Proteins of striatal synaptosomes from adult mice (rows 1–257 of 771)

Synaptosomes are sealed, pinched-off nerve terminals. They were isolated from the mouse striatum by sucrose density centrifugation, and they keep presynaptic vesicles, attached postsynaptic membrane and their own mitochondria. The material combines wild-type mice with mice lacking an enhancer in the Igf2 locus. That enhancer contacts the nearby tyrosine hydroxylase gene, which encodes the rate-limiting enzyme of dopamine synthesis.

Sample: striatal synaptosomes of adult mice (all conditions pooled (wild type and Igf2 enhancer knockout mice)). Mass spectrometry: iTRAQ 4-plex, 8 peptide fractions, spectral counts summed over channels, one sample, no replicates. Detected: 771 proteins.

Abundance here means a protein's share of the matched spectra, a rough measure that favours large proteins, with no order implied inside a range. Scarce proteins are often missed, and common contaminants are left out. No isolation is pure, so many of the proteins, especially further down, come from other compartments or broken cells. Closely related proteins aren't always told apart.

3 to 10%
Atp1a3 (Sodium/potassium-transporting ATPase subunit alpha-3): annotated in: cell membrane.

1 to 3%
Actb/Actg1 (Actin, cytoplasmic 1): annotated in: cytoplasm and cytoskeleton; Atp5f1a (ATP synthase F(1) complex subunit alpha, mitochondrial): annotated in: mitochondrion and cell membrane; Atp5f1b (ATP synthase F(1) complex catalytic subunit beta, mitochondrial): annotated in: mitochondrion; Bsn (Protein bassoon): annotated in: cytoplasm and presynaptic active zone; NP_001170778.1 (fructose-bisphosphate aldolase A isoform 1 precursor); NP_001171139.1 (spectrin alpha chain, non-erythrocytic 1 isoform 3); NP_001346435.1 (plasma membrane calcium-transporting ATPase 1 isoform 1); Sptbn1 (Spectrin beta chain, non-erythrocytic 1): annotated in: cytoplasm and cytoskeleton; Stxbp1 (Syntaxin-binding protein 1): annotated in: cytoplasm and cytosol; Syn1 (Synapsin-1): annotated in: synapse and Golgi; Tuba1a/Tuba1b (Tubulin alpha-1A chain): annotated in: cytoplasm and cytoskeleton.

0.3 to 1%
Aco2 (Aconitate hydratase, mitochondrial): annotated in: mitochondrion; Akap5 (A-kinase anchor protein 5): annotated in: postsynaptic recycling endosome membrane and cell projection; Atp1a1 (Sodium/potassium-transporting ATPase subunit alpha-1): annotated in: cell membrane and basolateral cell membrane; Atp1a2 (Sodium/potassium-transporting ATPase subunit alpha-2): annotated in: membrane and cell membrane; Atp1b1 (Sodium/potassium-transporting ATPase subunit beta-1): annotated in: cell membrane and apical cell membrane; Atp6v1a (V-type proton ATPase catalytic subunit A): annotated in: cytoplasm and cytosol; Cadm2 (Cell adhesion molecule 2): annotated in: cell membrane and synapse; Camk2a (Calcium/calmodulin-dependent protein kinase type II subunit alpha): annotated in: cytoplasm and synapse; Camkv (CaM kinase-like vesicle-associated protein): annotated in: cell membrane and cytoplasmic vesicle membrane; Ckb (Creatine kinase B-type): annotated in: cytoplasm and cytosol; Cltc (Clathrin heavy chain 1): annotated in: cytoplasmic vesicle membrane and membrane; Cntn1 (Contactin-1): annotated in: cell membrane; Cs (Citrate synthase, mitochondrial): annotated in: mitochondrion; Dnm1 (Dynamin-1): annotated in: cell membrane and membrane; Gap43 (Neuromodulin): annotated in: cell membrane and cell projection; Gapdh (Glyceraldehyde-3-phosphate dehydrogenase): annotated in: cytoplasm and cytosol; Glud1 (Glutamate dehydrogenase 1, mitochondrial): annotated in: mitochondrion and endoplasmic reticulum; Gnao1 (Guanine nucleotide-binding protein G(o) subunit alpha): annotated in: cell membrane and membrane; Got2 (Aspartate aminotransferase, mitochondrial): annotated in: mitochondrion and cell membrane; Gpd2 (Glycerol-3-phosphate dehydrogenase, mitochondrial): annotated in: mitochondrion; Hk1 (Hexokinase-1): annotated in: mitochondrion and cytoplasm; Hsp90aa1 (Heat shock protein HSP 90-alpha): annotated in: nucleus and cytoplasm; Hspa8 (Heat shock cognate 71 kDa protein): annotated in: cytoplasm and melanosome; Hspa9 (Stress-70 protein, mitochondrial): annotated in: mitochondrion and nucleus; Hspd1 (60 kDa heat shock protein, mitochondrial): annotated in: mitochondrion; Immt (MICOS complex subunit Mic60): annotated in: mitochondrion; Map1a (Microtubule-associated protein 1A): annotated in: cytoplasm and cytoskeleton; Map2 (Microtubule-associated protein 2): annotated in: cytoplasm and cytoskeleton; Map6 (Microtubule-associated protein 6): annotated in: cytoplasm and cytoskeleton; Mdh2 (Malate dehydrogenase, mitochondrial): annotated in: mitochondrion.
Myh10 (Myosin-10): annotated in: cell projection and lamellipodium; Ndufs1 (NADH-ubiquinone oxidoreductase 75 kDa subunit, mitochondrial): annotated in: mitochondrion; NP_001349622.1 (voltage-dependent anion-selective channel protein 1 isoform 1); NP_570954.1 (isocitrate dehydrogenase); Nsf (Vesicle-fusing ATPase): annotated in: cytoplasm; Opa1 (Dynamin-like GTPase OPA1, mitochondrial): annotated in: mitochondrion; Palm (Paralemmin-1): annotated in: cell membrane and cell projection; Pclo (Protein piccolo): annotated in: presynaptic active zone; Pdhb (Pyruvate dehydrogenase E1 component subunit beta, mitochondrial): annotated in: mitochondrion; Pkm (Pyruvate kinase PKM): annotated in: cytoplasm and nucleus; Plec (Plectin): annotated in: cytoplasm and cytoskeleton; Slc1a2 (Excitatory amino acid transporter 2): annotated in: cell membrane; Slc1a3 (Excitatory amino acid transporter 1): annotated in: cell membrane; Slc25a4 (ADP/ATP translocase 1): annotated in: mitochondrion and membrane; Sucla2 (Succinate--CoA ligase [ADP-forming] subunit beta, mitochondrial): annotated in: mitochondrion; Sv2a (Synaptic vesicle glycoprotein 2A): annotated in: presynapse and cytoplasmic vesicle; Sv2b (Synaptic vesicle glycoprotein 2B): annotated in: cytoplasmic vesicle and secretory vesicle; Syngap1 (Ras/Rap GTPase-activating protein SynGAP): annotated in: membrane and synapse; Tubb4b (Tubulin beta-4B chain): annotated in: cytoplasm and cytoskeleton; Uba52 (Ubiquitin-ribosomal protein eL40 fusion protein): annotated in: cytoplasm and nucleus; Uqcrc2 (Cytochrome b-c1 complex subunit 2, mitochondrial): annotated in: mitochondrion; XP_006508107.1 (syntaxin-1B isoform X1); XP_006510122.1 (neural cell adhesion molecule 1 isoform X5); XP_006513434.1 (phosphate carrier protein, mitochondrial isoform X1); XP_006518571.1 (dihydropyrimidinase-related protein 2 isoform X1); Ywhae (14-3-3 protein epsilon): annotated in: nucleus and cytoplasm; Ywhag (14-3-3 protein gamma): annotated in: cytoplasm and cytosol; Ywhaz (14-3-3 protein zeta/delta): annotated in: cytoplasm and melanosome.

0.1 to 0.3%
Acat1 (Acetyl-CoA acetyltransferase, mitochondrial): annotated in: mitochondrion; Actn2 (Alpha-actinin-2): annotated in: cytoplasm and myofibril; Agk (Acylglycerol kinase, mitochondrial): annotated in: mitochondrion; Aifm1 (Apoptosis-inducing factor 1, mitochondrial): annotated in: mitochondrion and cytoplasm; Aldoc (Fructose-bisphosphate aldolase C); Anxa6 (Annexin A6): annotated in: cytoplasm and melanosome; Ap2a1 (AP-2 complex subunit alpha-1): annotated in: cell membrane and membrane; Ap2b1 (AP-2 complex subunit beta): annotated in: cell membrane and membrane; Atp2a2 (Sarcoplasmic/endoplasmic reticulum calcium ATPase 2): annotated in: endoplasmic reticulum and sarcoplasmic reticulum membrane; Atp5f1c (ATP synthase F(1) complex subunit gamma, mitochondrial): annotated in: mitochondrion; Atp5f1d (ATP synthase F(1) complex subunit delta, mitochondrial): annotated in: mitochondrion; Atp5if1 (ATPase inhibitor, mitochondrial): annotated in: mitochondrion; Atp5me (ATP synthase F(0) complex subunit e, mitochondrial): annotated in: mitochondrion.
Atp5mg (ATP synthase F(0) complex subunit g, mitochondrial): annotated in: mitochondrion; Atp5pb (ATP synthase peripheral stalk subunit b, mitochondrial): annotated in: mitochondrion; Atp5po (ATP synthase peripheral stalk subunit OSCP, mitochondrial): annotated in: mitochondrion; Atp6v0a1 (V-type proton ATPase 116 kDa subunit a 1): annotated in: cytoplasmic vesicle and clathrin-coated vesicle membrane; Atp6v0d1 (V-type proton ATPase subunit d 1): annotated in: membrane and lysosome; Atp6v1b2 (V-type proton ATPase subunit B, brain isoform): annotated in: apical cell membrane and melanosome; Atp6v1c1 (V-type proton ATPase subunit C 1): annotated in: cytoplasmic vesicle and secretory vesicle; Atp6v1e1 (V-type proton ATPase subunit E 1): annotated in: apical cell membrane and cytoplasmic vesicle; Atp6v1g2 (V-type proton ATPase subunit G 2): annotated in: melanosome and cytoplasmic vesicle; Baiap2 (BAR/IMD domain-containing adapter protein 2): annotated in: cytoplasm and membrane; Basp1 (Brain acid soluble protein 1): annotated in: cell membrane and cell projection; Cacna2d1 (Voltage-dependent calcium channel subunit alpha-2/delta-1): annotated in: membrane and cell membrane; Cadm1 (Cell adhesion molecule 1): annotated in: cell membrane and synaptic cell membrane.
Cadm3 (Cell adhesion molecule 3): annotated in: cell membrane and cell junction; Calm1 (Calmodulin-1): annotated in: cytoplasm and cytoskeleton; Ckmt1 (Creatine kinase U-type, mitochondrial): annotated in: mitochondrion; Cnp (2',3'-cyclic-nucleotide 3'-phosphodiesterase): annotated in: membrane and melanosome; Cox4i1 (Cytochrome c oxidase subunit 4 isoform 1, mitochondrial): annotated in: mitochondrion; Ctnna2 (Catenin alpha-2): annotated in: cell membrane and cytoplasm; Ctnnb1 (Catenin beta-1): annotated in: cytoplasm and nucleus; Ctnnd2 (Catenin delta-2): annotated in: nucleus and cell junction; Cyc1 (Cytochrome c1, heme protein, mitochondrial): annotated in: mitochondrion; Dlat (Dihydrolipoyllysine-residue acetyltransferase component of pyruvate dehydrogenase complex, mitochondrial): annotated in: mitochondrion; Dld (Dihydrolipoyl dehydrogenase, mitochondrial): annotated in: mitochondrion and nucleus; Dlg4 (Disks large homolog 4): annotated in: cell membrane and postsynaptic density; Dlst (Dihydrolipoyllysine-residue succinyltransferase component of 2-oxoglutarate dehydrogenase complex, mitochondrial): annotated in: mitochondrion and nucleus.
Dync1h1 (Cytoplasmic dynein 1 heavy chain 1): annotated in: cytoplasm and cytoskeleton; Eef1a2 (Elongation factor 1-alpha 2): annotated in: endoplasmic reticulum; Eno1 (Alpha-enolase): annotated in: cytoplasm and cell membrane; Eno2 (Gamma-enolase): annotated in: cytoplasm and cell membrane; Epb41l2 (Band 4.1-like protein 2): annotated in: cytoplasm and cytoskeleton; Fh (Fumarate hydratase, mitochondrial): annotated in: mitochondrion and cytoplasm; Gdap1 (Ganglioside-induced differentiation-associated protein 1): annotated in: mitochondrion and cytoplasm; Gls (Glutaminase kidney isoform, mitochondrial): annotated in: mitochondrion and cytoplasm; Gnb1 (Guanine nucleotide-binding protein G(I)/G(S)/G(T) subunit beta-1); Gpm6b (Neuronal membrane glycoprotein M6-b): annotated in: membrane and cell membrane; Gpr158 (Metabotropic glycine receptor): annotated in: cell membrane and postsynaptic cell membrane; Gprin1 (G protein-regulated inducer of neurite outgrowth 1): annotated in: cell membrane and cell projection; Gprin3 (G protein-regulated inducer of neurite outgrowth 3).
Grm5 (Metabotropic glutamate receptor 5): annotated in: cell membrane; Gstm1 (Glutathione S-transferase Mu 1): annotated in: cytoplasm; Gstp1 (Glutathione S-transferase P 1): annotated in: cytoplasm and mitochondrion; Hbb-b1 (Hemoglobin subunit beta-1); Homer1 (Homer protein homolog 1): annotated in: cytoplasm and postsynaptic density; Hsp90ab1 (Heat shock protein HSP 90-beta): annotated in: cytoplasm and melanosome; Hsp90b1 (Endoplasmin): annotated in: endoplasmic reticulum and sarcoplasmic reticulum lumen; Hspa12a (Heat shock 70 kDa protein 12A): annotated in: cytoplasm and nucleus; Hspa5 (Endoplasmic reticulum chaperone BiP): annotated in: endoplasmic reticulum and melanosome; Hspe1 (10 kDa heat shock protein, mitochondrial): annotated in: mitochondrion; Idh3a (Isocitrate dehydrogenase [NAD] subunit alpha, mitochondrial): annotated in: mitochondrion; Igsf8 (Immunoglobulin superfamily member 8): annotated in: cell membrane; Ina (Alpha-internexin).
Itpr1 (Inositol 1,4,5-trisphosphate-gated calcium channel ITPR1): annotated in: endoplasmic reticulum and cytoplasmic vesicle; Map1b (Microtubule-associated protein 1B): annotated in: cytoplasm and cytoskeleton; Marcks (Myristoylated alanine-rich C-kinase substrate): annotated in: cell membrane and cytoplasm; Mdh1 (Malate dehydrogenase, cytoplasmic): annotated in: cytoplasm and cytosol; Napb (Beta-soluble NSF attachment protein): annotated in: membrane; Ndufa13 (NADH dehydrogenase [ubiquinone] 1 alpha subcomplex subunit 13): annotated in: mitochondrion and nucleus; Ndufa2 (NADH dehydrogenase [ubiquinone] 1 alpha subcomplex subunit 2): annotated in: mitochondrion; Ndufb11 (NADH dehydrogenase [ubiquinone] 1 beta subcomplex subunit 11, mitochondrial): annotated in: mitochondrion; Ndufb7 (NADH dehydrogenase [ubiquinone] 1 beta subcomplex subunit 7): annotated in: mitochondrion; Ndufs2 (NADH dehydrogenase [ubiquinone] iron-sulfur protein 2, mitochondrial): annotated in: mitochondrion; Ndufs4 (NADH dehydrogenase [ubiquinone] iron-sulfur protein 4, mitochondrial): annotated in: mitochondrion; Ndufv2 (NADH dehydrogenase [ubiquinone] flavoprotein 2, mitochondrial): annotated in: mitochondrion; Nefh (Neurofilament heavy polypeptide): annotated in: cytoplasm and cytoskeleton.
Nefl (Neurofilament light polypeptide): annotated in: cell projection and axon; Nefm (Neurofilament medium polypeptide): annotated in: cytoplasm and cytoskeleton; Nfasc (Neurofascin): annotated in: cell membrane; NP_001038980.1 (synaptojanin-1 isoform b); NP_001074599.2 (2-oxoglutarate dehydrogenase-like, mitochondrial); NP_001077275.1 (glutamate receptor 2 isoform 1 precursor); NP_001185927.1 (voltage-dependent anion-selective channel protein 3 isoform 1); NP_001297466.1 (plasma membrane calcium-transporting ATPase 3 isoform 2); NP_001318039.1 (CD166 antigen isoform 2 precursor); NP_001344680.1 (neuroplastin isoform 3 precursor); NP_031599.2 (complement component 1 Q subcomponent-binding protein, mitochondrial); NP_032823.2 (pyruvate carboxylase, mitochondrial isoform 2); NP_033989.2 (septin-7 isoform 1).
NP_034072.2 (cytochrome c oxidase subunit 5B, mitochondrial); NP_038632.2 (metaxin-1 isoform 1); NP_067262.1 (spectrin beta chain, non-erythrocytic 2); Oxct1 (Succinyl-CoA:3-ketoacid coenzyme A transferase 1, mitochondrial): annotated in: mitochondrion; Oxr1 (Oxidation resistance protein 1): annotated in: mitochondrion and nucleus; Pacsin1 (Protein kinase C and casein kinase substrate in neurons protein 1): annotated in: cytoplasm and cell projection; Pde10a (cAMP and cAMP-inhibited cGMP 3',5'-cyclic phosphodiesterase 10A): annotated in: cytoplasm and cytosol; Pdha1 (Pyruvate dehydrogenase E1 component subunit alpha, somatic form, mitochondrial): annotated in: mitochondrion; Pdia3 (Protein disulfide-isomerase A3): annotated in: endoplasmic reticulum and melanosome; Phb1 (Prohibitin 1): annotated in: mitochondrion and nucleus; Phb2 (Prohibitin-2): annotated in: mitochondrion and cytoplasm; Ppia (Peptidyl-prolyl cis-trans isomerase A): annotated in: cytoplasm and secreted; Prkar2b (cAMP-dependent protein kinase type II-beta regulatory subunit): annotated in: cytoplasm and cell membrane.
Rab3a (Ras-related protein Rab-3A): annotated in: cytoplasm and cytosol; Rab3c (Ras-related protein Rab-3C): annotated in: cell membrane; Rab5c (Ras-related protein Rab-5C): annotated in: cell membrane and early endosome membrane; Rph3a (Rabphilin-3A): annotated in: cytoplasmic vesicle and secretory vesicle; Rtn1 (Reticulon-1): annotated in: endoplasmic reticulum and Golgi; Sdha (Succinate dehydrogenase [ubiquinone] flavoprotein subunit, mitochondrial): annotated in: mitochondrion; Septin11 (Septin-11): annotated in: cytoplasm and cytoskeleton; Sfxn3 (Sideroflexin-3): annotated in: mitochondrion; Sh3gl2 (Endophilin-A1): annotated in: cytoplasm and membrane; Shank3 (SH3 and multiple ankyrin repeat domains protein 3): annotated in: cytoplasm and synapse; Slc12a5 (Solute carrier family 12 member 5): annotated in: cell membrane and cell projection; Slc17a7 (Vesicular glutamate transporter 1): annotated in: cytoplasmic vesicle and secretory vesicle; Slc25a11 (Mitochondrial 2-oxoglutarate/malate carrier protein): annotated in: mitochondrion.
Slc25a12 (Electrogenic aspartate/glutamate antiporter SLC25A12, mitochondrial): annotated in: mitochondrion; Slc3a2 (Amino acid transporter heavy chain SLC3A2): annotated in: apical cell membrane and cell membrane; Slc6a11 (Sodium- and chloride-dependent GABA transporter 3): annotated in: cell membrane; Slc8a2 (Sodium/calcium exchanger 2): annotated in: cell membrane and basolateral cell membrane; Smpd3 (Sphingomyelin phosphodiesterase 3): annotated in: Golgi and cell membrane; Snap91 (Clathrin coat assembly protein AP180): annotated in: cell membrane and membrane; Snca (Alpha-synuclein): annotated in: cytoplasm and membrane; Snd1 (Staphylococcal nuclease domain-containing protein 1): annotated in: cytoplasm and nucleus; Snph (Syntaphilin): annotated in: membrane and synapse; Stoml2 (Stomatin-like protein 2, mitochondrial): annotated in: cell membrane and mitochondrion; Syn2 (Synapsin-2): annotated in: synapse; Syngr1 (Synaptogyrin-1): annotated in: cytoplasmic vesicle and secretory vesicle; Syngr3 (Synaptogyrin-3): annotated in: cytoplasmic vesicle and secretory vesicle.
Syp (Synaptophysin): annotated in: cytoplasmic vesicle and secretory vesicle; Syt1 (Synaptotagmin-1): annotated in: cytoplasmic vesicle and secretory vesicle membrane; Tnr (Tenascin-R): annotated in: secreted and extracellular space; Tomm70 (Mitochondrial import receptor subunit TOM70): annotated in: mitochondrion; Tubb2a (Tubulin beta-2A chain): annotated in: cytoplasm and cytoskeleton; Tubb4a (Tubulin beta-4A chain): annotated in: cytoplasm and cytoskeleton; Tufm (Elongation factor Tu, mitochondrial): annotated in: mitochondrion; Uqcrc1 (Cytochrome b-c1 complex subunit 1, mitochondrial): annotated in: mitochondrion; Uqcrfs1 (Cytochrome b-c1 complex subunit Rieske, mitochondrial): annotated in: mitochondrion; Vamp2 (Vesicle-associated membrane protein 2): annotated in: cytoplasmic vesicle and secretory vesicle; Vcp (Transitional endoplasmic reticulum ATPase): annotated in: cytoplasm and cytosol; Vdac2 (Non-selective voltage-gated ion channel VDAC2): annotated in: mitochondrion and membrane; XP_006507835.1 (disks large homolog 2 isoform X5).
XP_006514538.1 (calcium/calmodulin-dependent protein kinase type II subunit beta isoform X10); XP_006521869.1 (leukocyte surface antigen CD47 isoform X1); XP_006526515.1 (Golli-Mbp isoform X1); XP_006532470.1 (microtubule-associated protein tau isoform X2); XP_006533846.1 (SRC kinase signaling inhibitor 1 isoform X21); XP_011237577.1 (band 4.1-like protein 1 isoform X5); XP_017168650.1 (microtubule-associated protein 4 isoform X1); XP_017174914.1 (ankyrin-2 isoform X8); XP_017174981.1 (serine/threonine-protein phosphatase 2B catalytic subunit alpha isoform isoform X1); XP_017175609.1 (PHD finger protein 24 isoform X2); XP_017177079.1 (neurabin-1 isoform X3); Ywhab (14-3-3 protein beta/alpha): annotated in: cytoplasm and melanosome; Ywhah (14-3-3 protein eta): annotated in: cytoplasm.

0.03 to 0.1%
Adcy5 (Adenylate cyclase type 5): annotated in: cell membrane and cell projection; Apoe (Apolipoprotein E): annotated in: secreted and extracellular space; Atp5pd (ATP synthase peripheral stalk subunit d, mitochondrial): annotated in: mitochondrion; Atp6v1h (V-type proton ATPase subunit H): annotated in: cytoplasmic vesicle and clathrin-coated vesicle membrane; Cend1 (Cell cycle exit and neuronal differentiation protein 1): annotated in: membrane; Cfl1 (Cofilin-1): annotated in: nucleus and cytoplasm; Chchd3 (MICOS complex subunit Mic19): annotated in: mitochondrion and cytoplasm; Cisd1 (CDGSH iron-sulfur domain-containing protein 1): annotated in: mitochondrion.
Cycs (Cytochrome c, somatic): annotated in: mitochondrion; Dbn1 (Drebrin): annotated in: cytoplasm and cell projection; Gda (Guanine deaminase); Gdi1 (Rab GDP dissociation inhibitor alpha): annotated in: cytoplasm and Golgi; Gnaz (Guanine nucleotide-binding protein G(z) subunit alpha): annotated in: membrane; Got1 (Aspartate aminotransferase, cytoplasmic): annotated in: cytoplasm; Gpi (Glucose-6-phosphate isomerase): annotated in: cytoplasm and secreted; Hepacam (Hepatic and glial cell adhesion molecule): annotated in: cytoplasm and cell membrane.
Ndufa4 (Cytochrome c oxidase subunit NDUFA4): annotated in: mitochondrion; Ndufa7 (NADH dehydrogenase [ubiquinone] 1 alpha subcomplex subunit 7): annotated in: mitochondrion; Ndufv1 (NADH dehydrogenase [ubiquinone] flavoprotein 1, mitochondrial): annotated in: mitochondrion; NP_032326.3 (heat shock 70 kDa protein 4); Pde1b (Dual specificity calcium/calmodulin-dependent 3',5'-cyclic nucleotide phosphodiesterase 1B): annotated in: cytoplasm and cytosol; Prkcg (Protein kinase C gamma type): annotated in: cytoplasm and perinuclear region; Prrt2 (Proline-rich transmembrane protein 2): annotated in: cell membrane and presynaptic cell membrane; Septin5 (Septin-5): annotated in: cytoplasm and cytoskeleton.
Sfxn1 (Sideroflexin-1): annotated in: mitochondrion; Slc25a5 (ADP/ATP translocase 2): annotated in: mitochondrion and membrane; Sod2 (Superoxide dismutase [Mn], mitochondrial): annotated in: mitochondrion; Thy1 (Thy-1 membrane glycoprotein): annotated in: cell membrane; Tpm3 (Tropomyosin alpha-3 chain): annotated in: cytoplasm and cytoskeleton; XP_011245108.1 (gamma-soluble NSF attachment protein isoform X1); Ywhaq (14-3-3 protein theta): annotated in: cytoplasm.

The neuronal sodium pump subunit Atp1a3 ranks first. A strong presynaptic signature also ranks high: synapsin-1, bassoon, piccolo, syntaxin-binding protein 1, dynamin-1 and syntaxin-1B. ATP synthase subunits and other mitochondrial enzymes also rank high, as expected from the mitochondria trapped inside nerve terminals, while the astrocytic glutamate transporters Slc1a2 and Slc1a3 and the glial pump subunit Atp1a2 show that glial membranes co-purify in this crude fraction. Values are each protein's share of the spectral counts, not absolute amounts.